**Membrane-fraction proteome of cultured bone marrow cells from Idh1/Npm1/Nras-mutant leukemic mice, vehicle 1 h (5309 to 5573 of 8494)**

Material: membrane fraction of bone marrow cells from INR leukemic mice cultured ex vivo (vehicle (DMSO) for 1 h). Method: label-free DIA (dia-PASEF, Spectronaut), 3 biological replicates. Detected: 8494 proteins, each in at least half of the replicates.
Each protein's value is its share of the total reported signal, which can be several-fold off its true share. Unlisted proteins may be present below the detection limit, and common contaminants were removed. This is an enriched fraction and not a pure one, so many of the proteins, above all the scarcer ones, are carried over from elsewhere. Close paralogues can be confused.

5309. Zc3h10 – Zinc finger CCCH domain-containing protein 10  12 ppm, usual location: nucleus
5310. Znf740 – Zinc finger protein 740  12 ppm, usual location: nucleus
5311. Mocos – Molybdenum cofactor sulfurase  12 ppm
5312. Tsc2 – Tuberin  12 ppm, usual location: lysosome and cytoplasm
5313. Iqsec2 – IQ motif and SEC7 domain-containing protein 2  12 ppm, usual location: cytoplasm
5314. Ybey – Endoribonuclease YbeY  12 ppm
5315. Nudt6 – Nucleoside diphosphate-linked moiety X motif 6  12 ppm, usual location: cytoplasm and nucleus
5316. Stam – Signal transducing adapter molecule 1  12 ppm, usual location: cytoplasm and early endosome membrane
5317. Znf131 – Zinc finger protein 131  12 ppm, usual location: nucleus
5318. Bloc1s2 – Biogenesis of lysosome-related organelles complex 1 subunit 2  12 ppm, usual location: cytoplasm and cytoskeleton
5319. Akr1b7 – Aldo-keto reductase family 1 member B7  12 ppm, usual location: cytoplasm
5320. Rgp1 – RAB6A-GEF complex partner protein 2  12 ppm, usual location: cytoplasm and cytosol
5321. Ttc7b – Tetratricopeptide repeat protein 7B  12 ppm, usual location: cytoplasm and cytosol
5322. Nrbp1 – Nuclear receptor-binding protein  12 ppm, usual location: cytoplasm and cell cortex
5323. Hps5 – BLOC-2 complex member HPS5  12 ppm, usual location: cytoplasm and cytosol
5324. Pwwp3a – PWWP domain-containing DNA repair factor 3A  12 ppm, usual location: nucleus
5325. Gys1 – Glycogen [starch] synthase, muscle  12 ppm
5326. Marf1 – Meiosis regulator and mRNA stability factor 1  12 ppm, usual location: peroxisome
5327. Ckmt2 – Creatine kinase S-type, mitochondrial  12 ppm, usual location: mitochondrion
5328. Slc20a1 – Sodium-dependent phosphate transporter 1  12 ppm, usual location: cell membrane
5329. Nt5dc1 – 5'-nucleotidase domain-containing protein 1  12 ppm
5330. Tasor – Protein TASOR  12 ppm, usual location: nucleus and chromosome
5331. Kdm6a – Lysine-specific demethylase 6A  12 ppm, usual location: nucleus
5332. Wdr7 – WD repeat-containing protein 7  12 ppm
5333. Lrba – Lipopolysaccharide-responsive and beige-like anchor protein  12 ppm, usual location: cell membrane and endoplasmic reticulum
5334. Brsk2 – Serine/threonine-protein kinase BRSK2  12 ppm, usual location: cytoplasm and cytoskeleton
5335. Paip1 – Polyadenylate-binding protein-interacting protein 1  12 ppm, usual location: cytoplasm
5336. Saal1 – Protein SAAL1  12 ppm, usual location: nucleus
5337. Svip – Small VCP/p97-interacting protein  12 ppm, usual location: membrane and smooth endoplasmic reticulum membrane
5338. Ifih1 – Interferon-induced helicase C domain-containing protein 1  12 ppm, usual location: cytoplasm and nucleus
5339. Slc38a2 – Sodium-coupled neutral amino acid symporter 2  12 ppm, usual location: cell membrane
5340. Havcr2 – Hepatitis A virus cellular receptor 2 homolog  12 ppm, usual location: membrane and cell junction
5341. Meak7 – MTOR-associated protein MEAK7  12 ppm, usual location: membrane and cytoplasm
5342. Nemf – Ribosome quality control complex subunit NEMF  12 ppm, usual location: cytoplasm and cytosol
5343. Klc4 – Kinesin light chain 4  12 ppm, usual location: cytoplasm and cytoskeleton
5344. Anapc1 – Anaphase-promoting complex subunit 1  12 ppm
5345. Cracr2a – EF-hand calcium-binding domain-containing protein 4B  12 ppm, usual location: cytoplasm and cytoskeleton
5346. Tmem234 – Transmembrane protein 234  12 ppm, usual location: membrane
5347. Ca2 – Carbonic anhydrase 2  12 ppm, usual location: cytoplasm and cell membrane
5348. Slc2a8 – Solute carrier family 2, facilitated glucose transporter member 8  12 ppm, usual location: cell membrane and cytoplasmic vesicle membrane
5349. C1rl – Complement C1r subcomponent-like protein  12 ppm, usual location: secreted
5350. Tax1bp3 – Tax1-binding protein 3  12 ppm, usual location: cytoplasm and nucleus
5351. Dicer1 – Endoribonuclease Dicer  12 ppm, usual location: cytoplasm
5352. Prkd3 – Serine/threonine-protein kinase D3  12 ppm, usual location: cytoplasm and membrane
5353. Pkmyt1 – Membrane-associated tyrosine- and threonine-specific cdc2-inhibitory kinase  12 ppm, usual location: endoplasmic reticulum and Golgi
5354. Coro2a – Coronin-2A  12 ppm
5355. Osbpl2 – Oxysterol-binding protein-related protein 2  12 ppm, usual location: cytoplasm and cytosol
5356. Mgme1 – Mitochondrial genome maintenance exonuclease 1  12 ppm, usual location: mitochondrion
5357. Trappc10 – Trafficking protein particle complex subunit 10  12 ppm, usual location: Golgi
5358. Cog8 – Conserved oligomeric Golgi complex subunit 8  12 ppm, usual location: Golgi
5359. Acss2 – Acetyl-coenzyme A synthetase, cytoplasmic  12 ppm, usual location: cytoplasm and cytosol
5360. Rwdd1 – RWD domain-containing protein 1  12 ppm
5361. Slain2 – SLAIN motif-containing protein 2  12 ppm, usual location: cytoplasm and cytoskeleton
5362. Custos – Protein CUSTOS  12 ppm, usual location: nucleus
5363. Xylt2 – Xylosyltransferase 2  12 ppm, usual location: Golgi and secreted
5364. Cenpa – Histone H3-like centromeric protein A  12 ppm, usual location: nucleus and chromosome
5365. Ubr7 – Putative E3 ubiquitin-protein ligase UBR7  12 ppm
5366. Bcl7a – B-cell CLL/lymphoma 7 protein family member A  12 ppm
5367. Ipo8 – Importin-8  12 ppm, usual location: cytoplasm and nucleus
5368. Mctp1 – Multiple C2 and transmembrane domain-containing protein 1  12 ppm, usual location: cytoplasmic vesicle and secretory vesicle
5369. Dsn1 – Kinetochore-associated protein DSN1 homolog  12 ppm, usual location: nucleus and chromosome
5370. Ccna2 – Cyclin-A2  12 ppm, usual location: nucleus and cytoplasm
5371. Spg11 – Spatacsin  12 ppm, usual location: cytoplasm and cytosol
5372. Kdm5a – Lysine-specific demethylase 5A  12 ppm, usual location: nucleus and nucleolus
5373. Araf – Serine/threonine-protein kinase A-Raf  12 ppm
5374. Ostm1 – Osteopetrosis-associated transmembrane protein 1  12 ppm, usual location: lysosome
5375. Rnf146 – E3 ubiquitin-protein ligase RNF146  12 ppm, usual location: cytoplasm and cytosol
5376. Clip1 – CAP-Gly domain-containing linker protein 1  12 ppm, usual location: cytoplasm and cytoskeleton
5377. Arpc1a – Actin-related protein 2/3 complex subunit 1A  12 ppm, usual location: cytoplasm and cytoskeleton
5378. Tmem38a – Trimeric intracellular cation channel type A  12 ppm, usual location: sarcoplasmic reticulum membrane and nucleus
5379. Tom1l2 – TOM1-like protein 2  12 ppm
5380. Pmf1 – Polyamine-modulated factor 1  12 ppm, usual location: nucleus and chromosome
5381. P2ry6 – P2Y purinoceptor 6  12 ppm, usual location: cell membrane
5382. Tmem161b – Transmembrane protein 161B  12 ppm, usual location: cell membrane
5383. Plekhg3 – Pleckstrin homology domain-containing family G member 3  12 ppm, usual location: cytoplasm and cytoskeleton
5384. Il1r2 – Interleukin-1 receptor type 2  12 ppm, usual location: membrane and cell membrane
5385. Gria3 – Glutamate receptor 3  12 ppm, usual location: cell membrane and postsynaptic cell membrane
5386. Eif2b1 – Translation initiation factor eIF2B subunit alpha  12 ppm, usual location: cytoplasm and cytosol
5387. Cercam – Inactive glycosyltransferase 25 family member 3  12 ppm, usual location: endoplasmic reticulum
5388. Q91V76 – Ester hydrolase C11orf54 homolog  12 ppm, usual location: nucleus and cytoplasm
5389. Nubp1 – Cytosolic Fe-S cluster assembly factor NUBP1  12 ppm, usual location: cytoplasm and nucleus
5390. Trmt61a – tRNA (adenine(58)-N(1))-methyltransferase catalytic subunit TRMT61A  12 ppm, usual location: nucleus
5391. Usp24 – Ubiquitin carboxyl-terminal hydrolase 24  12 ppm
5392. Gpx3 – Glutathione peroxidase 3  12 ppm, usual location: secreted
5393. Aen – Apoptosis-enhancing nuclease  12 ppm, usual location: nucleus and nucleolus
5394. Uap1 – UDP-N-acetylhexosamine pyrophosphorylase  12 ppm, usual location: cytoplasm and cytosol
5395. Tent2 – Poly(A) RNA polymerase GLD2  12 ppm, usual location: cytoplasm and nucleus
5396. Wdtc1 – WD and tetratricopeptide repeats protein 1  12 ppm
5397. Supt7l – STAGA complex 65 subunit gamma  12 ppm, usual location: nucleus
5398. Inpp1 – Inositol polyphosphate 1-phosphatase  12 ppm
5399. Met – Hepatocyte growth factor receptor  12 ppm, usual location: membrane
5400. Abcg3 – ATP-binding cassette sub-family G member 3  12 ppm, usual location: membrane
5401. Ssx2ip – Afadin- and alpha-actinin-binding protein  12 ppm, usual location: cell junction and adherens junction
5402. Tmem126b – Complex I assembly factor TMEM126B, mitochondrial  12 ppm, usual location: mitochondrion
5403. Ppp5c – Serine/threonine-protein phosphatase 5  12 ppm, usual location: nucleus and cytoplasm
5404. Cox10 – Protoheme IX farnesyltransferase, mitochondrial  12 ppm, usual location: mitochondrion
5405. Xaf1 – XIAP-associated factor 1  12 ppm, usual location: cytoplasm and nucleus
5406. Lpxn – Leupaxin  12 ppm, usual location: cytoplasm and cell junction
5407. Trim32 – E3 ubiquitin-protein ligase TRIM32  12 ppm, usual location: cytoplasm
5408. Gapt – Protein GAPT  12 ppm, usual location: cell membrane
5409. Cdc42ep4 – Cdc42 effector protein 4  12 ppm, usual location: endomembrane system and cytoplasm
5410. Trim34a – E3 ubiquitin-protein ligase TRIM34A  12 ppm, usual location: cytoplasm and mitochondrion
5411. Rprd1a – Regulation of nuclear pre-mRNA domain-containing protein 1A  12 ppm, usual location: nucleus
5412. Psmb5 – Proteasome subunit beta type-5  12 ppm, usual location: cytoplasm and nucleus
5413. Slc4a1 – Band 3 anion transport protein  12 ppm, usual location: cell membrane and basolateral cell membrane
5414. Gpr89 – Golgi pH regulator  12 ppm, usual location: Golgi
5415. Ttc38 – Tetratricopeptide repeat protein 38  12 ppm
5416. Prelid1 – PRELI domain-containing protein 1, mitochondrial  12 ppm, usual location: mitochondrion
5417. Wdr41 – WD repeat-containing protein 41  12 ppm, usual location: cytoplasm
5418. Bscl2 – Seipin  12 ppm, usual location: endoplasmic reticulum and lipid droplet
5419. Snip1 – Smad nuclear-interacting protein 1  12 ppm, usual location: nucleus
5420. Q9D9H8 – Mitochondrial protein C2orf69 homolog  12 ppm, usual location: mitochondrion
5421. Spty2d1 – Protein SPT2 homolog  12 ppm, usual location: nucleus and nucleolus
5422. Polrmt – DNA-directed RNA polymerase, mitochondrial  12 ppm, usual location: mitochondrion
5423. Adck5 – Uncharacterized aarF domain-containing protein kinase 5  12 ppm, usual location: membrane
5424. Mrpl32 – Large ribosomal subunit protein bL32m  12 ppm, usual location: mitochondrion
5425. Pfdn5 – Prefoldin subunit 5  12 ppm, usual location: nucleus
5426. Heatr6 – HEAT repeat-containing protein 6  12 ppm
5427. Csf2rb2 – Interleukin-3 receptor class 2 subunit beta  12 ppm, usual location: membrane
5428. Dnlz – DNL-type zinc finger protein  12 ppm, usual location: mitochondrion
5429. Paqr4 – Progestin and adipoQ receptor family member 4  12 ppm, usual location: Golgi
5430. Anln – Anillin  12 ppm, usual location: nucleus and cytoplasm
5431. Eif2ak2 – Interferon-induced, double-stranded RNA-activated protein kinase  12 ppm, usual location: cytoplasm and nucleus
5432. Wdr45 – WD repeat domain phosphoinositide-interacting protein 4  12 ppm, usual location: preautophagosomal structure and cytoplasm
5433. Exoc6b – Exocyst complex component 6B  12 ppm
5434. Dnajc14 – DnaJ homolog subfamily C member 14  12 ppm, usual location: endoplasmic reticulum
5435. Plcb3 – 1-phosphatidylinositol 4,5-bisphosphate phosphodiesterase beta-3  12 ppm, usual location: cytoplasm and membrane
5436. Armh3 – Armadillo-like helical domain-containing protein 3  12 ppm, usual location: Golgi and cytoplasm
5437. Afg1l – AFG1-like ATPase  12 ppm, usual location: mitochondrion
5438. Mrpl54 – Large ribosomal subunit protein mL54  12 ppm, usual location: mitochondrion
5439. Taf5l – TAF5-like RNA polymerase II p300/CBP-associated factor-associated factor 65 kDa subunit 5L  12 ppm, usual location: nucleus
5440. Deptor – DEP domain-containing mTOR-interacting protein  12 ppm, usual location: lysosome
5441. Unc119 – Protein unc-119 homolog A  12 ppm, usual location: cytoplasm and cytoskeleton
5442. Atf2 – Cyclic AMP-dependent transcription factor ATF-2  12 ppm, usual location: nucleus and cytoplasm
5443. Nmd3 – 60S ribosomal export protein NMD3  12 ppm, usual location: cytoplasm and nucleus
5444. Extl3 – Exostosin-like 3  11 ppm, usual location: endoplasmic reticulum and Golgi
5445. Wdr11 – WD repeat-containing protein 11  11 ppm, usual location: cytoplasm and cytoskeleton
5446. Chtf18 – Chromosome transmission fidelity protein 18 homolog  11 ppm, usual location: nucleus
5447. Polg – DNA polymerase subunit gamma-1  11 ppm, usual location: mitochondrion
5448. Nop53 – Ribosome biogenesis protein NOP53  11 ppm, usual location: nucleus and nucleolus
5449. B4gat1 – Beta-1,4-glucuronyltransferase 1  11 ppm, usual location: Golgi
5450. Kdm5c – Lysine-specific demethylase 5C  11 ppm, usual location: nucleus
5451. Rpap3 – RNA polymerase II-associated protein 3  11 ppm
5452. Smyd5 – Protein-lysine N-trimethyltransferase SMYD5  11 ppm, usual location: cytoplasm
5453. Inpp4a – Inositol polyphosphate-4-phosphatase type I A  11 ppm, usual location: early endosome membrane and recycling endosome membrane
5454. Ddx10 – Probable ATP-dependent RNA helicase DDX10  11 ppm, usual location: cytoplasm and nucleus
5455. Mphosph8 – M-phase phosphoprotein 8  11 ppm, usual location: nucleus and chromosome
5456. Eif2d – Eukaryotic translation initiation factor 2D  11 ppm, usual location: cytoplasm
5457. Psen2 – Presenilin-2  11 ppm, usual location: endoplasmic reticulum and Golgi
5458. Carnmt1 – Carnosine N-methyltransferase  11 ppm, usual location: cytoplasm and cytosol
5459. Galnt10 – Polypeptide N-acetylgalactosaminyltransferase 10  11 ppm, usual location: Golgi
5460. Papolg – Poly(A) polymerase gamma  11 ppm, usual location: nucleus
5461. Atad5 – ATPase family AAA domain-containing protein 5  11 ppm, usual location: nucleus
5462. St7 – Suppressor of tumorigenicity 7 protein  11 ppm, usual location: membrane
5463. Ythdf1 – YTH domain-containing family protein 1  11 ppm, usual location: cytoplasm and p-body
5464. Impdh1 – Inosine-5'-monophosphate dehydrogenase 1  11 ppm, usual location: cytoplasm and nucleus
5465. St3gal5 – Lactosylceramide alpha-2,3-sialyltransferase  11 ppm, usual location: Golgi
5466. Nf1 – Neurofibromin  11 ppm, usual location: nucleus and nucleolus
5467. Zmym2 – Zinc finger MYM-type protein 2  11 ppm, usual location: nucleus
5468. Smim8 – Small integral membrane protein 8  11 ppm, usual location: membrane
5469. Mcrs1 – Microspherule protein 1  11 ppm, usual location: nucleus and nucleolus
5470. Cd1d1 – Antigen-presenting glycoprotein CD1d1  11 ppm, usual location: cell membrane and endosome membrane
5471. Anapc5 – Anaphase-promoting complex subunit 5  11 ppm, usual location: nucleus and cytoplasm
5472. Fam76a – Protein FAM76A  11 ppm
5473. Elf2 – ETS-related transcription factor Elf-2  11 ppm, usual location: nucleus
5474. Ids – Iduronate 2-sulfatase  11 ppm, usual location: lysosome
5475. Slc35b3 – Adenosine 3'-phospho 5'-phosphosulfate transporter 2  11 ppm, usual location: Golgi
5476. Camkk2 – Calcium/calmodulin-dependent protein kinase kinase 2  11 ppm, usual location: nucleus and cytoplasm
5477. Cetn3 – Centrin-3  11 ppm, usual location: cytoplasm and cytoskeleton
5478. Pdgfrb – Platelet-derived growth factor receptor beta  11 ppm, usual location: cell membrane and cytoplasmic vesicle
5479. Saysd1 – SAYSvFN domain-containing protein 1  11 ppm, usual location: endoplasmic reticulum and cytoplasmic vesicle membrane
5480. Apba1 – Amyloid-beta A4 precursor protein-binding family A member 1  11 ppm, usual location: cytoplasm and perinuclear region
5481. Wdr76 – WD repeat-containing protein 76  11 ppm
5482. Prmt7 – Protein arginine N-methyltransferase 7  11 ppm, usual location: cytoplasm and cytosol
5483. Dusp23 – Dual specificity protein phosphatase 23  11 ppm, usual location: cytoplasm and cytosol
5484. Tank – TRAF family member-associated NF-kappa-B activator  11 ppm, usual location: cytoplasm
5485. Dtd1 – D-aminoacyl-tRNA deacylase 1  11 ppm, usual location: nucleus and cytoplasm
5486. Ncoa2 – Nuclear receptor coactivator 2  11 ppm, usual location: nucleus
5487. Snap91 – Clathrin coat assembly protein AP180  11 ppm, usual location: cell membrane and membrane
5488. Ralgapb – Ral GTPase-activating protein subunit beta  11 ppm
5489. Pdcd2 – Programmed cell death protein 2  11 ppm, usual location: nucleus
5490. Rsbn1 – Lysine-specific demethylase 9  11 ppm, usual location: nucleus
5491. Hbs1l – HBS1-like protein  11 ppm, usual location: cytoplasm
5492. Slc35d2 – Nucleotide sugar transporter SLC35D2  11 ppm, usual location: Golgi
5493. Nedd1 – Protein NEDD1  11 ppm, usual location: cytoplasm and cytoskeleton
5494. Mtmr1 – Phosphatidylinositol-3-phosphate phosphatase MTMR1  11 ppm, usual location: cell membrane and cytoplasm
5495. Tmem242 – Transmembrane protein 242  11 ppm, usual location: mitochondrion
5496. Cnot4 – CCR4-NOT transcription complex subunit 4  11 ppm, usual location: cytoplasm and nucleus
5497. Whr1 – Winged helix repair factor 1  11 ppm, usual location: nucleus
5498. Knl1 – Outer kinetochore KNL1 complex subunit KNL1  11 ppm, usual location: nucleus and chromosome
5499. Orc4 – Origin recognition complex subunit 4  11 ppm, usual location: nucleus
5500. Ehd2 – EH domain-containing protein 2  11 ppm, usual location: cell membrane and membrane
5501. Rxra – Retinoic acid receptor RXR-alpha  11 ppm, usual location: nucleus and cytoplasm
5502. Dffa – DNA fragmentation factor subunit alpha  11 ppm, usual location: cytoplasm
5503. Smarcad1 – SWI/SNF-related matrix-associated actin-dependent regulator of chromatin subfamily A containing DEAD/H box 1  11 ppm, usual location: nucleus and chromosome
5504. Bmi1 – Polycomb complex protein BMI-1  11 ppm, usual location: nucleus and cytoplasm
5505. Slc12a7 – Solute carrier family 12 member 7  11 ppm, usual location: cell membrane
5506. N4bp2l2 – NEDD4-binding protein 2-like 2  11 ppm
5507. Naa20 – N-alpha-acetyltransferase 20  11 ppm, usual location: cytoplasm and nucleus
5508. Ppp1r12c – Protein phosphatase 1 regulatory subunit 12C  11 ppm, usual location: cytoplasm and cytoskeleton
5509. Ext1 – Exostosin-1  11 ppm, usual location: Golgi and endoplasmic reticulum
5510. Mrps18c – Small ribosomal subunit protein bS18m  11 ppm, usual location: mitochondrion
5511. Aarsd1 – Alanyl-tRNA editing protein Aarsd1  11 ppm, usual location: cytoplasm
5512. Pphln1 – Periphilin-1  11 ppm, usual location: nucleus and cytoplasm
5513. Ces2c – Acylcarnitine hydrolase  11 ppm, usual location: microsome and endoplasmic reticulum
5514. Alg14 – UDP-N-acetylglucosamine transferase subunit ALG14  11 ppm, usual location: endoplasmic reticulum
5515. Ppm1f – Protein phosphatase 1F  11 ppm
5516. Cdkn2c – Cyclin-dependent kinase 4 inhibitor C  11 ppm
5517. Renbp – N-acylglucosamine 2-epimerase  11 ppm
5518. Tcf25 – Ribosome quality control complex subunit TCF25  11 ppm, usual location: nucleus and cytoplasm
5519. Arl15 – ADP-ribosylation factor-like protein 15  11 ppm
5520. Mtrfr – Mitochondrial translation release factor in rescue  11 ppm, usual location: mitochondrion
5521. Dcn – Decorin  11 ppm, usual location: secreted and extracellular space
5522. St14 – Suppressor of tumorigenicity 14 protein homolog  11 ppm, usual location: membrane
5523. Snx11 – Sorting nexin-11  11 ppm, usual location: cell membrane and endosome
5524. Znf598 – E3 ubiquitin-protein ligase ZNF598  11 ppm, usual location: cytoplasm and cytosol
5525. Tm2d3 – TM2 domain-containing protein 3  11 ppm, usual location: membrane
5526. Uimc1 – BRCA1-A complex subunit RAP80  11 ppm, usual location: nucleus
5527. Tradd – Tumor necrosis factor receptor type 1-associated DEATH domain protein  11 ppm, usual location: nucleus and cytoplasm
5528. Orc5 – Origin recognition complex subunit 5  11 ppm, usual location: nucleus and chromosome
5529. Mettl15 – 12S rRNA N(4)-cytidine methyltransferase METTL15  11 ppm, usual location: mitochondrion
5530. Brk1 – Protein BRICK1  11 ppm, usual location: cytoplasm and cytoskeleton
5531. Ccnl2 – Cyclin-L2  11 ppm, usual location: nucleus and nucleoplasm
5532. Epsti1 – Epithelial-stromal interaction protein 1  11 ppm
5533. Gpatch8 – G patch domain-containing protein 8  11 ppm
5534. Nub1 – NEDD8 ultimate buster 1  11 ppm, usual location: nucleus
5535. Rex1bd – Required for excision 1-B domain-containing protein  11 ppm
5536. Lysmd4 – LysM and putative peptidoglycan-binding domain-containing protein 4  11 ppm, usual location: membrane
5537. Oasl1 – 2'-5'-oligoadenylate synthase-like protein 1  11 ppm, usual location: nucleus and nucleolus
5538. Inip – SOSS complex subunit C  11 ppm, usual location: nucleus
5539. Kin – DNA/RNA-binding protein KIN17  11 ppm, usual location: nucleus and cytoplasm
5540. Stx2 – Syntaxin-2  11 ppm, usual location: membrane
5541. Pfkfb4 – 6-phosphofructo-2-kinase/fructose-2,6-bisphosphatase 4  11 ppm
5542. Cers4 – Ceramide synthase 4  11 ppm, usual location: endoplasmic reticulum
5543. Rab23 – Ras-related protein Rab-23  11 ppm, usual location: cell membrane and cytoplasm
5544. Tm2d2 – TM2 domain-containing protein 2  11 ppm, usual location: membrane
5545. Zbtb8os – Protein archease  11 ppm
5546. Hcfc2 – Host cell factor 2  11 ppm, usual location: cytoplasm and nucleus
5547. Timm8a1 – Mitochondrial import inner membrane translocase subunit Tim8 A  11 ppm, usual location: mitochondrion
5548. Hectd1 – E3 ubiquitin-protein ligase HECTD1  11 ppm
5549. Cx3cr1 – CX3C chemokine receptor 1  11 ppm, usual location: cell membrane
5550. Ube2o – (E3-independent) E2 ubiquitin-conjugating enzyme UBE2O  11 ppm, usual location: cytoplasm and nucleus
5551. Cdyl – Chromodomain Y-like protein  11 ppm, usual location: nucleus and chromosome
5552. Shkbp1 – SH3KBP1-binding protein 1  11 ppm, usual location: lysosome
5553. Eif4e2 – Eukaryotic translation initiation factor 4E type 2  11 ppm, usual location: cytoplasm and p-body
5554. Q80WR5 – UPF0688 protein C1orf174 homolog  11 ppm, usual location: nucleus
5555. Nefh – Neurofilament heavy polypeptide  11 ppm, usual location: cytoplasm and cytoskeleton
5556. Parp2 – Poly [ADP-ribose] polymerase 2  11 ppm, usual location: nucleus and chromosome
5557. Spdl1 – Protein Spindly  11 ppm, usual location: cytoplasm and cytoskeleton
5558. Slc25a44 – Solute carrier family 25 member 44  11 ppm, usual location: mitochondrion
5559. Nab2 – NGFI-A-binding protein 2  11 ppm, usual location: nucleus
5560. Rhbdd3 – Rhomboid domain-containing protein 3  11 ppm, usual location: membrane
5561. Dnaaf10 – Dynein axonemal assembly factor 10  11 ppm, usual location: dynein axonemal particle
5562. Dgcr8 – Microprocessor complex subunit DGCR8  11 ppm, usual location: nucleus and nucleolus
5563. Fyttd1 – UAP56-interacting factor  11 ppm, usual location: nucleus and nucleoplasm
5564. Rnf13 – E3 ubiquitin-protein ligase RNF13  11 ppm, usual location: endoplasmic reticulum and late endosome membrane
5565. Zhx1 – Zinc fingers and homeoboxes protein 1  11 ppm, usual location: nucleus
5566. Tgtp2/Tgtp1 – T-cell-specific guanine nucleotide triphosphate-binding protein 2  11 ppm, usual location: cytoplasm and endoplasmic reticulum
5567. Kmt2d – Histone-lysine N-methyltransferase 2D  11 ppm, usual location: nucleus
5568. Pak1 – Serine/threonine-protein kinase PAK 1  11 ppm, usual location: cytoplasm and cell junction
5569. Elp2 – Elongator complex protein 2  11 ppm, usual location: cytoplasm and nucleus
5570. Ca3 – Carbonic anhydrase 3  11 ppm, usual location: cytoplasm
5571. Dse – Dermatan-sulfate epimerase  11 ppm, usual location: endoplasmic reticulum and Golgi
5572. Hal – Histidine ammonia-lyase  11 ppm
5573. Cgas – Cyclic GMP-AMP synthase  11 ppm, usual location: nucleus and chromosome